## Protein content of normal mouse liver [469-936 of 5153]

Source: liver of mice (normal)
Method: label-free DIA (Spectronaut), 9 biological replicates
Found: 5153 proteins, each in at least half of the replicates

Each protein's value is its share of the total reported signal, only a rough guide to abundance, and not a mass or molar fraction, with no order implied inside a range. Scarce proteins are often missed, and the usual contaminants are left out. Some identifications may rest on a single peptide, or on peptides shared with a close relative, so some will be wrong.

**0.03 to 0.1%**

| gene | protein |
| --- | --- |
| Acly | ATP-citrate synthase |
| Acot13 | Acyl-coenzyme A thioesterase 13 |
| Acox2 | Peroxisomal acyl-coenzyme A oxidase 2 |
| Acsl5 | Long-chain-fatty-acid--CoA ligase 5 |
| Acta2 | Actin, aortic smooth muscle |
| Aldh5a1 | Succinate-semialdehyde dehydrogenase, mitochondrial |
| Amacr | Alpha-methylacyl-CoA racemase |
| Anxa6 | Annexin A6 |
| Arf1 | ADP-ribosylation factor 1 |
| Arpc4 | Actin-related protein 2/3 complex subunit 4 |
| Atp5mk | ATP synthase F(0) complex subunit k, mitochondrial |
| Bckdha | 2-oxoisovalerate dehydrogenase subunit alpha, mitochondrial |
| Bckdhb | 2-oxoisovalerate dehydrogenase subunit beta, mitochondrial |
| Ca2 | Carbonic anhydrase 2 |
| Cbs | Cystathionine beta-synthase |
| Cct3 | T-complex protein 1 subunit gamma |
| Col1a1 | Collagen alpha-1(I) chain |
| Ctsb | Cathepsin B |
| Ctsd | Cathepsin D |
| Ctsz | Cathepsin Z |
| Cyp2a5 | Cytochrome P450 2A5 |
| Cyp2c55 | Cytochrome P450 2C55 |
| Cyp2d11 | Cytochrome P450 2D11 |
| Dcxr | L-xylulose reductase |
| Dhdh | Trans-1,2-dihydrobenzene-1,2-diol dehydrogenase |
| Dhrs4 | Dehydrogenase/reductase SDR family member 4 |
| Dlat | Dihydrolipoyllysine-residue acetyltransferase component of pyruvate dehydrogenase complex, mitochondrial |
| Dstn | Destrin |
| Echdc2 | Enoyl-CoA hydratase domain-containing protein 2, mitochondrial |
| Eif5a | Eukaryotic translation initiation factor 5A-1 |
| Ephx1 | Epoxide hydrolase 1 |
| Fdx1 | Adrenodoxin, mitochondrial |
| Fmo4 | Dimethylaniline monooxygenase [N-oxide-forming] 4 |
| Galm | Galactose mutarotase |
| Gckr | Glucokinase regulatory protein |
| Gdi2 | Rab GDP dissociation inhibitor beta |
| Gm4952 | Glycine N-acyltransferase-like protein |
| Gstk1 | Glutathione S-transferase kappa 1 |
| Gys2 | Glycogen [starch] synthase, liver |
| H1-2 | Histone H1.2 |
| Hacl1 | 2-hydroxyacyl-CoA lyase 1 |
| Hdlbp | Vigilin |
| Hpx | Hemopexin |
| Hsp90aa1 | Heat shock protein HSP 90-alpha |
| Isoc2a | Isochorismatase domain-containing protein 2A |
| Lemd3 | Inner nuclear membrane protein Man1 |
| Lgals9 | Galectin-9 |
| Lrrc59 | Leucine-rich repeat-containing protein 59 |
| Mettl26 | Methyltransferase-like 26 |
| Mup20 | Major urinary protein 20 |
| Ndufv1 | NADH dehydrogenase [ubiquinone] flavoprotein 1, mitochondrial |
| Nf1 | Neurofibromin |
| Nit2 | Omega-amidase NIT2 |
| Nnt | NAD(P) transhydrogenase, mitochondrial |
| Ogdh | 2-oxoglutarate dehydrogenase complex component E1 |
| Pa2g4 | Proliferation-associated protein 2G4 |
| Pcbp2 | Poly(rC)-binding protein 2 |
| Pccb | Propionyl-CoA carboxylase beta chain, mitochondrial |
| Pdia6 | Protein disulfide-isomerase A6 |
| Pipox | Peroxisomal sarcosine oxidase |
| Pls3 | Plastin-3 |
| Pmpcb | Mitochondrial-processing peptidase subunit beta |
| Pnp | Purine nucleoside phosphorylase |
| Pnpo | Pyridoxine-5'-phosphate oxidase |
| Prodh | Proline dehydrogenase 1, mitochondrial |
| Psma1 | Proteasome subunit alpha type-1 |
| Psma4 | Proteasome subunit alpha type-4 |
| Psma7 | Proteasome subunit alpha type-7 |
| Pzp | Pregnancy zone protein |
| Rpl10 | Large ribosomal subunit protein uL16 |
| Rpl23a | Large ribosomal subunit protein uL23 |
| Rpl5 | Large ribosomal subunit protein uL18 |
| Rplp1 | Large ribosomal subunit protein P1 |
| Rps10 | Small ribosomal subunit protein eS10 |
| Rps17 | Small ribosomal subunit protein eS17 |
| Sds | L-serine dehydratase/L-threonine deaminase |
| Sec61a1 | Protein transport protein Sec61 subunit alpha isoform 1 |
| Serpina1d | Alpha-1-antitrypsin 1-4 |
| Serpina3m | Serine protease inhibitor A3M |
| Sfn | 14-3-3 protein sigma |
| Slc25a11 | Mitochondrial 2-oxoglutarate/malate carrier protein |
| Slc25a15 | Mitochondrial ornithine transporter 1 |
| Sult1a1 | Sulfotransferase 1A1 |
| Sult2a1 | Sulfotransferase 2A1 |
| Tpm2 | Tropomyosin beta chain |
| Trap1 | Heat shock protein 75 kDa, mitochondrial |
| Ttc36 | Tetratricopeptide repeat protein 36 |
| Ttr | Transthyretin |
| Vdac2 | Non-selective voltage-gated ion channel VDAC2 |
| Vkorc1 | Vitamin K epoxide reductase complex subunit 1 |
| Wdr89 | WD repeat-containing protein 89 |
| Xdh | Xanthine dehydrogenase/oxidase |

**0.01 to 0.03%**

| symbol | description |
| --- | --- |
| Aadat | Kynurenine/alpha-aminoadipate aminotransferase, mitochondrial |
| Aars1 | Alanine--tRNA ligase, cytoplasmic |
| Abcb11 | Bile salt export pump |
| Abcc6 | ATP-binding cassette sub-family C member 6 |
| Acad11 | Acyl-CoA dehydrogenase family member 11 |
| Acad8 | Isobutyryl-CoA dehydrogenase, mitochondrial |
| Acadsb | Short/branched chain specific acyl-CoA dehydrogenase, mitochondrial |
| Acbd5 | Acyl-CoA-binding domain-containing protein 5 |
| Acot2 | Acyl-coenzyme A thioesterase 2, mitochondrial |
| Acot3 | Acyl-coenzyme A thioesterase 3 |
| Acp1 | Low molecular weight phosphotyrosine protein phosphatase |
| Acsm5 | Acyl-coenzyme A synthetase ACSM5, mitochondrial |
| Acss2 | Acetyl-coenzyme A synthetase, cytoplasmic |
| Actn4 | Alpha-actinin-4 |
| Actr3 | Actin-related protein 3 |
| Acy3 | N-acyl-aromatic-L-amino acid amidohydrolase (carboxylate-forming) |
| Afg2a | ATPase family gene 2 protein homolog A |
| Agmat | Guanidino acid hydrolase, mitochondrial |
| Agxt2 | Alanine--glyoxylate aminotransferase 2, mitochondrial |
| Akr1b8 | Aldose reductase-related protein 2 |
| Alad | Delta-aminolevulinic acid dehydratase |
| Anxa7 | Annexin A7 |
| Aox2 | Aldehyde oxidase 2 |
| Ap2a2 | AP-2 complex subunit alpha-2 |
| Ap2b1 | AP-2 complex subunit beta |
| Ap2m1 | AP-2 complex subunit mu |
| Ap2s1 | AP-2 complex subunit sigma |
| Ap3b1 | AP-3 complex subunit beta-1 |
| Aqp1 | Aquaporin-1 |
| Arcn1 | Coatomer subunit delta |
| Arf4 | ADP-ribosylation factor 4 |
| Arhgap29 | Rho GTPase-activating protein 29 |
| Arl2 | ADP-ribosylation factor-like protein 2 |
| Arpc3 | Actin-related protein 2/3 complex subunit 3 |
| Asgr1 | Asialoglycoprotein receptor 1 |
| Atad3a | ATPase family AAA domain-containing protein 3A |
| Atp11c | Phospholipid-transporting ATPase 11C |
| Atp1b1 | Sodium/potassium-transporting ATPase subunit beta-1 |
| Auh | Methylglutaconyl-CoA hydratase, mitochondrial |
| B2m | Beta-2-microglobulin |
| Baat | Bile acid-CoA:amino acid N-acyltransferase |
| Bcap31 | B-cell receptor-associated protein 31 |
| Bicd2 | Protein bicaudal D homolog 2 |
| Bpnt1 | 3'(2'),5'-bisphosphate nucleotidase 1 |
| Bsg | Basigin |
| C1qbp | Complement component 1 Q subcomponent-binding protein, mitochondrial |
| C3 | Complement C3 |
| Ca5a | Carbonic anhydrase 5A, mitochondrial |
| Cap1 | Adenylyl cyclase-associated protein 1 |
| Capza2 | F-actin-capping protein subunit alpha-2 |
| Cbr4 | 3-oxoacyl-[acyl-carrier-protein] reductase |
| Cct2 | T-complex protein 1 subunit beta |
| Cct4 | T-complex protein 1 subunit delta |
| Cct7 | T-complex protein 1 subunit eta |
| Cct8 | T-complex protein 1 subunit theta |
| Ces1e | Carboxylesterase 1E |
| Chchd3 | MICOS complex subunit Mic19 |
| Cisd1 | CDGSH iron-sulfur domain-containing protein 1 |
| Cisd2 | CDGSH iron-sulfur domain-containing protein 2 |
| Clk1 | Dual specificity protein kinase CLK1 |
| Clta | Clathrin light chain A |
| Clybl | Citramalyl-CoA lyase, mitochondrial |
| Cmpk1 | UMP-CMP kinase |
| Cndp2 | Cytosolic non-specific dipeptidase |
| Coasy | Bifunctional coenzyme A synthase |
| Cog7 | Conserved oligomeric Golgi complex subunit 7 |
| Col1a2 | Collagen alpha-2(I) chain |
| Col6a2 | Collagen alpha-2(VI) chain |
| Copa | Coatomer subunit alpha |
| Copb2 | Coatomer subunit beta' |
| Coq8a | Atypical kinase COQ8A, mitochondrial |
| Cox16 | Cytochrome c oxidase assembly protein COX16 homolog, mitochondrial |
| Cox6b1 | Cytochrome c oxidase subunit 6B1 |
| Cox7b | Cytochrome c oxidase subunit 7B, mitochondrial |
| Cpox | Oxygen-dependent coproporphyrinogen-III oxidase, mitochondrial |
| Creg1 | Protein CREG1 |
| Crot | Peroxisomal carnitine O-octanoyltransferase |
| Cyp2b10 | Cytochrome P450 2B10 |
| Cyp2c37 | Cytochrome P450 2C37 |
| Cyp2c40 | Cytochrome P450 2C40 |
| Cyp2c70 | Cytochrome P450 2C70 |
| Cyp2j5 | Cytochrome P450 2J5 |
| Cyp3a13 | Cytochrome P450 3A13 |
| Cyp8b1 | 7-alpha-hydroxycholest-4-en-3-one 12-alpha-hydroxylase |
| Dad1 | Dolichyl-diphosphooligosaccharide--protein glycosyltransferase subunit DAD1 |
| Dars1 | Aspartate--tRNA ligase, cytoplasmic |
| Dbi | Acyl-CoA-binding protein |
| Ddc | Aromatic-L-amino-acid decarboxylase |
| Ddx39a | ATP-dependent RNA helicase DDX39A |
| Ddx5 | Probable ATP-dependent RNA helicase DDX5 |
| Dhcr7 | 7-dehydrocholesterol reductase |
| Dnaja2 | DnaJ homolog subfamily A member 2 |
| Dpp4 | Dipeptidyl peptidase 4 |
| Dpysl3 | Dihydropyrimidinase-related protein 3 |
| Ech1 | Delta(3,5)-Delta(2,4)-dienoyl-CoA isomerase, mitochondrial |
| Echdc1 | Ethylmalonyl-CoA decarboxylase |
| Echdc3 | Enoyl-CoA hydratase domain-containing protein 3, mitochondrial |
| Eci2 | Enoyl-CoA delta isomerase 2 |
| Ehd3 | EH domain-containing protein 3 |
| Eif2s1 | Eukaryotic translation initiation factor 2 subunit 1 |
| Eif2s3y | Eukaryotic translation initiation factor 2 subunit 3, Y-linked |
| Eif5b | Eukaryotic translation initiation factor 5B |
| Elmo3 | Engulfment and cell motility protein 3 |
| Entpd5 | Ectonucleoside triphosphate diphosphohydrolase 5 |
| Eppk1 | Epiplakin |
| Fabp2 | Fatty acid-binding protein, intestinal |
| Fabp5 | Fatty acid-binding protein 5 |
| Fahd1 | Oxaloacetate tautomerase FAHD1, mitochondrial |
| Fbll1 | RNA 2'-O-methyltransferase FBLL1 |
| Fech | Ferrochelatase, mitochondrial |
| Fgb | Fibrinogen beta chain |
| Fgg | Fibrinogen gamma chain |
| Fkbp2 | Peptidyl-prolyl cis-trans isomerase FKBP2 |
| Fmo1 | Flavin-containing monooxygenase 1 |
| Fn1 | Fibronectin |
| Fxyd1 | Phospholemman |
| Galk1 | Galactokinase |
| Ganab | Neutral alpha-glucosidase AB |
| Gc | Vitamin D-binding protein |
| Gcat | 2-amino-3-ketobutyrate coenzyme A ligase, mitochondrial |
| Gchfr | GTP cyclohydrolase 1 feedback regulatory protein |
| Gclc | Glutamate--cysteine ligase catalytic subunit |
| Gk | Glycerol kinase |
| Glod4 | Glyoxalase domain-containing protein 4 |
| Glrx5 | Glutaredoxin-related protein 5, mitochondrial |
| Gls2 | Glutaminase liver isoform, mitochondrial |
| Glyctk | Glycerate kinase |
| Gnb2 | Guanine nucleotide-binding protein G(I)/G(S)/G(T) subunit beta-2 |
| Golga4 | Golgin subfamily A member 4 |
| Gpi | Glucose-6-phosphate isomerase |
| Gpx4 | Phospholipid hydroperoxide glutathione peroxidase GPX4 |
| Gstm2 | Glutathione S-transferase Mu 2 |
| Gstt3 | Glutathione S-transferase theta-3 |
| H2-K1 | H-2 class I histocompatibility antigen, K-B alpha chain |
| H2az1/H2az2 | Histone H2A.Z |
| H6pd | GDH/6PGL endoplasmic bifunctional protein |
| Hagh | Hydroxyacylglutathione hydrolase, mitochondrial |
| Hebp1 | Heme-binding protein 1 |
| Hibch | 3-hydroxyisobutyryl-CoA hydrolase, mitochondrial |
| Hmgb1 | High mobility group protein B1 |
| Hnmt | Histamine N-methyltransferase |
| Hnrnpa0 | Heterogeneous nuclear ribonucleoprotein A0 |
| Hnrnpa1 | Heterogeneous nuclear ribonucleoprotein A1 |
| Hnrnpa3 | Heterogeneous nuclear ribonucleoprotein A3 |
| Hnrnpab | Heterogeneous nuclear ribonucleoprotein A/B |
| Hnrnpc | Heterogeneous nuclear ribonucleoproteins C1/C2 |
| Hnrnpd | Heterogeneous nuclear ribonucleoprotein D0 |
| Hnrnph1 | Heterogeneous nuclear ribonucleoprotein H |
| Hnrnpm | Heterogeneous nuclear ribonucleoprotein M |
| Hnrnpul1 | Heterogeneous nuclear ribonucleoprotein U-like protein 1 |
| Hp | Haptoglobin |
| Hsd17b11 | Estradiol 17-beta-dehydrogenase 11 |
| Hsd17b12 | Very-long-chain 3-oxoacyl-CoA reductase |
| Hsd17b2 | Estradiol 17-beta-dehydrogenase 2 |
| Hsd17b8 | (3R)-3-hydroxyacyl-CoA dehydrogenase |
| Hsd3b3 | 3 beta-hydroxysteroid dehydrogenase/Delta 5-->4-isomerase type 3 |
| Hsd3b5 | NADPH-dependent 3-keto-steroid reductase Hsd3b5 |
| Hsdl2 | Hydroxysteroid dehydrogenase-like protein 2 |
| Hspa4 | Heat shock 70 kDa protein 4 |
| Hyou1 | Hypoxia up-regulated protein 1 |
| Iah1 | Isoamyl acetate-hydrolyzing esterase 1 homolog |
| Idh3a | Isocitrate dehydrogenase [NAD] subunit alpha, mitochondrial |
| Ighg2b | Immunoglobulin heavy constant gamma 2B |
| Ighm | Immunoglobulin heavy constant mu |
| Igkv12-41 | Immunoglobulin kappa chain variable 12-41 |
| Immt | MICOS complex subunit Mic60 |
| Iqgap2 | Ras GTPase-activating-like protein IQGAP2 |
| Isoc1 | Isochorismatase domain-containing protein 1 |
| Kcnrg | Potassium channel regulatory protein |
| Keg1 | Glycine N-acyltransferase-like protein Keg1 |
| Kifap3 | Kinesin-associated protein 3 |
| Kyat1 | Kynurenine--oxoglutarate transaminase 1 |
| Kyat3 | Kynurenine--oxoglutarate transaminase 3 |
| Kynu | Kynureninase |
| Lactb | Serine beta-lactamase-like protein LACTB, mitochondrial |
| Lamp2 | Lysosome-associated membrane glycoprotein 2 |
| Lasp1 | LIM and SH3 domain protein 1 |
| Lcp1 | Plastin-2 |
| Lgals1 | Galectin-1 |
| Lipa | Lysosomal acid lipase/cholesteryl ester hydrolase |
| Lman1 | Protein ERGIC-53 |
| Lmna | Prelamin-A/C |
| Lmnb1 | Lamin-B1 |
| Lonp1 | Lon protease homolog, mitochondrial |
| Lrpprc | Leucine-rich PPR motif-containing protein, mitochondrial |
| Lta4h | Leukotriene A-4 hydrolase |
| Lypla1 | Acyl-protein thioesterase 1 |
| Macroh2a1 | Core histone macro-H2A.1 |
| Macroh2a2 | Core histone macro-H2A.2 |
| Mal2 | Protein MAL2 |
| Mapk9 | Mitogen-activated protein kinase 9 |
| Mccc1 | Methylcrotonoyl-CoA carboxylase subunit alpha, mitochondrial |
| Mccc2 | Methylcrotonoyl-CoA carboxylase beta chain, mitochondrial |
| Mlec | Malectin |
| Mmut | Methylmalonyl-CoA mutase, mitochondrial |
| Mocs3 | Adenylyltransferase and sulfurtransferase MOCS3 |
| Mpc1 | Mitochondrial pyruvate carrier 1 |
| Mpc2 | Mitochondrial pyruvate carrier 2 |
| Mpst | 3-mercaptopyruvate sulfurtransferase |
| Mt-Cyb | Cytochrome b |
| mt-Nd3 | NADH-ubiquinone oxidoreductase chain 3 |
| Mtatp8 | ATP synthase F(0) complex subunit 8 |
| Mtco1 | Cytochrome c oxidase subunit 1 |
| Mup3 | Major urinary protein 3 |
| Myh9 | Myosin-9 |
| Myl12b | Myosin regulatory light chain 12B |
| Myl6 | Myosin light polypeptide 6 |
| Naca | Nascent polypeptide-associated complex subunit alpha, muscle-specific form |
| Nadk2 | NAD kinase 2, mitochondrial |
| Naprt | Nicotinate phosphoribosyltransferase |
| Nars1 | Asparagine--tRNA ligase, cytoplasmic |
| Nat8f2 | N-acetyltransferase family 8 member 2 |
| Naxe | NAD(P)H-hydrate epimerase |
| Ncl | Nucleolin |
| Ncoa2 | Nuclear receptor coactivator 2 |
| Ndst1 | Bifunctional heparan sulfate N-deacetylase/N-sulfotransferase 1 |
| Ndufa10 | NADH dehydrogenase [ubiquinone] 1 alpha subcomplex subunit 10, mitochondrial |
| Ndufa11 | NADH dehydrogenase [ubiquinone] 1 alpha subcomplex subunit 11 |
| Ndufa12 | NADH dehydrogenase [ubiquinone] 1 alpha subcomplex subunit 12 |
| Ndufa13 | NADH dehydrogenase [ubiquinone] 1 alpha subcomplex subunit 13 |
| Ndufa2 | NADH dehydrogenase [ubiquinone] 1 alpha subcomplex subunit 2 |
| Ndufa5 | NADH dehydrogenase [ubiquinone] 1 alpha subcomplex subunit 5 |
| Ndufa8 | NADH dehydrogenase [ubiquinone] 1 alpha subcomplex subunit 8 |
| Ndufa9 | NADH dehydrogenase [ubiquinone] 1 alpha subcomplex subunit 9, mitochondrial |
| Ndufb10 | NADH dehydrogenase [ubiquinone] 1 beta subcomplex subunit 10 |
| Ndufb11 | NADH dehydrogenase [ubiquinone] 1 beta subcomplex subunit 11, mitochondrial |
| Ndufb5 | NADH dehydrogenase [ubiquinone] 1 beta subcomplex subunit 5, mitochondrial |
| Ndufb6 | NADH dehydrogenase [ubiquinone] 1 beta subcomplex subunit 6 |
| Ndufb8 | NADH dehydrogenase [ubiquinone] 1 beta subcomplex subunit 8, mitochondrial |
| Ndufc2 | NADH dehydrogenase [ubiquinone] 1 subunit C2 |
| Ndufs2 | NADH dehydrogenase [ubiquinone] iron-sulfur protein 2, mitochondrial |
| Ndufs4 | NADH dehydrogenase [ubiquinone] iron-sulfur protein 4, mitochondrial |
| Ndufs5 | NADH dehydrogenase [ubiquinone] iron-sulfur protein 5 |
| Ndufs7 | NADH dehydrogenase [ubiquinone] iron-sulfur protein 7, mitochondrial |
| Ndufs8 | NADH dehydrogenase [ubiquinone] iron-sulfur protein 8, mitochondrial |
| Ndufv2 | NADH dehydrogenase [ubiquinone] flavoprotein 2, mitochondrial |
| Nherf1 | Na(+)/H(+) exchange regulatory cofactor NHE-RF1 |
| Nipsnap3b | Protein NipSnap homolog 3B |
| Nit1 | Deaminated glutathione amidase |
| Nme1 | Nucleoside diphosphate kinase A |
| Nqo2 | Ribosyldihydronicotinamide dehydrogenase [quinone] |
| Nucks1 | Nuclear ubiquitous casein and cyclin-dependent kinase substrate 1 |
| Oplah | 5-oxoprolinase |
| Ostc | Oligosaccharyltransferase complex subunit OSTC |
| Papss2 | Bifunctional 3'-phosphoadenosine 5'-phosphosulfate synthase 2 |
| Pcca | Propionyl-CoA carboxylase alpha chain, mitochondrial |
| Pcyt2 | Ethanolamine-phosphate cytidylyltransferase |
| Pdia5 | Protein disulfide-isomerase A5 |
| Pdlim7 | PDZ and LIM domain protein 7 |
| Pdxk | Pyridoxal kinase |
| Pex11a | Peroxisomal membrane protein 11A |
| Pgd | 6-phosphogluconate dehydrogenase, decarboxylating |
| Pgls | 6-phosphogluconolactonase |
| Phyh | Phytanoyl-CoA dioxygenase, peroxisomal |
| Plin2 | Perilipin-2 |
| Plpbp | Pyridoxal phosphate homeostasis protein |
| Pm20d1 | N-fatty-acyl-amino acid synthase/hydrolase PM20D1 |
| Ppa2 | Inorganic pyrophosphatase 2, mitochondrial |
| Ppp2ca | Serine/threonine-protein phosphatase 2A catalytic subunit alpha isoform |
| Prkcsh | Glucosidase 2 subunit beta |
| Prp4k | Serine/threonine-protein kinase PRP4 homolog |
| Prps1 | Ribose-phosphate pyrophosphokinase 1 |
| Psma2 | Proteasome subunit alpha type-2 |
| Psma3 | Proteasome subunit alpha type-3 |
| Psma5 | Proteasome subunit alpha type-5 |
| Psma6 | Proteasome subunit alpha type-6 |
| Psmb1 | Proteasome subunit beta type-1 |
| Psmb2 | Proteasome subunit beta type-2 |
| Psmb4 | Proteasome subunit beta type-4 |
| Psmb6 | Proteasome subunit beta type-6 |
| Psmc3 | 26S proteasome regulatory subunit 6A |
| Psmd11 | 26S proteasome non-ATPase regulatory subunit 11 |
| Psmd12 | 26S proteasome non-ATPase regulatory subunit 12 |
| Psmd13 | 26S proteasome non-ATPase regulatory subunit 13 |
| Ptbp1 | Polypyrimidine tract-binding protein 1 |
| Pter | N-acetyltaurine hydrolase |
| Ptges3 | Prostaglandin E synthase 3 |
| Ptgr2 | Prostaglandin reductase 2 |
| Ptma | Prothymosin alpha |
| Ptprk | Receptor-type tyrosine-protein phosphatase kappa |
| Pum3 | Pumilio homolog 3 |
| Pura | Transcriptional activator protein Pur-alpha |
| Rab11a | Ras-related protein Rab-11A |
| Rab1a | Ras-related protein Rab-1A |
| Rab7a | Ras-related protein Rab-7a |
| Rab8a | Ras-related protein Rab-8A |
| Rac1 | Ras-related C3 botulinum toxin substrate 1 |
| Ran | GTP-binding nuclear protein Ran |
| Rap1b | Ras-related protein Rap-1b |
| Rdx | Radixin |
| Retsat | All-trans-retinol 13,14-reductase |
| Rhoa | Transforming protein RhoA |
| Rnf2 | E3 ubiquitin-protein ligase RING2 |
| Rnh1 | Ribonuclease inhibitor |
| Rpl21 | Large ribosomal subunit protein eL21 |
| Rpl29 | Large ribosomal subunit protein eL29 |
| Rpl34 | Large ribosomal subunit protein eL34 |
| Rpl37a | Large ribosomal subunit protein eL43 |
| Rplp2 | Large ribosomal subunit protein P2 |
| Rps15 | Small ribosomal subunit protein uS19 |
| Rps21 | Small ribosomal subunit protein eS21 |
| Rps24 | Small ribosomal subunit protein eS24 |
| Rps28 | Small ribosomal subunit protein eS28 |
| Rrbp1 | Ribosome-binding protein 1 |
| Sar1b | Small COPII coat GTPase SAR1B |
| Scrn2 | Secernin-2 |
| Sdhd | Succinate dehydrogenase [ubiquinone] cytochrome b small subunit, mitochondrial |
| Sec14l4 | SEC14-like protein 4 |
| Sec23a | Protein transport protein Sec23A |
| Sec31a | Protein transport protein Sec31A |
| Sec31b | Protein transport protein Sec31B |
| Sec61b | Protein transport protein Sec61 subunit beta |
| Serbp1 | SERPINE1 mRNA-binding protein 1 |
| Serpina3k | Serine protease inhibitor A3K |
| Serpinc1 | Antithrombin-III |
| Sfpq | Splicing factor, proline- and glutamine-rich |
| Sfxn1 | Sideroflexin-1 |
| Slc10a1 | Hepatic sodium/bile acid cotransporter |
| Slc25a22 | Mitochondrial glutamate carrier 1 |
| Slc25a42 | Mitochondrial coenzyme A transporter SLC25A42 |
| Slc2a2 | Solute carrier family 2, facilitated glucose transporter member 2 |
| Slc38a3 | Sodium-coupled neutral amino acid transporter 3 |
| Slco1b2 | Solute carrier organic anion transporter family member 1B2 |
| Smcr8 | Guanine nucleotide exchange protein SMCR8 |
| Snrnp200 | U5 small nuclear ribonucleoprotein 200 kDa helicase |
| Spcs2 | Signal peptidase complex subunit 2 |
| Sqor | Sulfide:quinone oxidoreductase, mitochondrial |
| Srsf1 | Serine/arginine-rich splicing factor 1 |
| Srsf3 | Serine/arginine-rich splicing factor 3 |
| Ssr1 | Translocon-associated protein subunit alpha |
| Ssr4 | Translocon-associated protein subunit delta |
| St13 | Hsc70-interacting protein |
| Stab1 | Stabilin-1 |
| Stbd1 | Starch-binding domain-containing protein 1 |
| Stip1 | Stress-induced-phosphoprotein 1 |
| Stt3a | Dolichyl-diphosphooligosaccharide--protein glycosyltransferase subunit STT3A |
| Sult1d1 | Sulfotransferase 1 family member D1 |
| Tars1 | Threonine--tRNA ligase 1, cytoplasmic |
| Tcp1 | T-complex protein 1 subunit alpha |
| Tdo2 | Tryptophan 2,3-dioxygenase |
| Thnsl2 | Threonine synthase-like 2 |
| Tmco1 | Calcium load-activated calcium channel |
| Tmem205 | Transmembrane protein 205 |
| Tmem254 | Transmembrane protein 254 |
| Tmem30a | Cell cycle control protein 50A |
| Tpm3 | Tropomyosin alpha-3 chain |
| Tpmt | Thiopurine S-methyltransferase |
| Tpp1 | Tripeptidyl-peptidase 1 |
| Ttc38 | Tetratricopeptide repeat protein 38 |
| Ttc39c | Tetratricopeptide repeat protein 39C |
| Ttpa | Alpha-tocopherol transfer protein |
| Tubb2a | Tubulin beta-2A chain |
| Tubb3 | Tubulin beta-3 chain |
| Tubb5 | Tubulin beta-5 chain |
| Txndc5 | Thioredoxin domain-containing protein 5 |
| Txnrd1 | Thioredoxin reductase 1, cytoplasmic |
| Uba1 | Ubiquitin-like modifier-activating enzyme 1 |
| Ube2d3 | Ubiquitin-conjugating enzyme E2 D3 |
| Ube2n | Ubiquitin-conjugating enzyme E2 N |
| Ube2v2 | Ubiquitin-conjugating enzyme E2 variant 2 |
| Ugt3a1 | UDP-glucuronosyltransferase 3A1 |
| Ugt3a2 | UDP-glucuronosyltransferase 3A2 |
| Uqcr10 | Cytochrome b-c1 complex subunit 9 |
| Uqcrb | Cytochrome b-c1 complex subunit 7 |
| Uqcrq | Cytochrome b-c1 complex subunit 8 |
| Usp5 | Ubiquitin carboxyl-terminal hydrolase 5 |
| Vamp4 | Vesicle-associated membrane protein 4 |
| Vapb | Vesicle-associated membrane protein-associated protein B |
| Vim | Vimentin |
| Vwa8 | von Willebrand factor A domain-containing protein 8 |
| Wdr1 | WD repeat-containing protein 1 |
| Wdsub1 | WD repeat, SAM and U-box domain-containing protein 1 |
| Xxylt1 | Xyloside xylosyltransferase 1 |
| Xylb | Xylulose kinase |
| Ybx1 | Y-box-binding protein 1 |
| Ywhaq | 14-3-3 protein theta |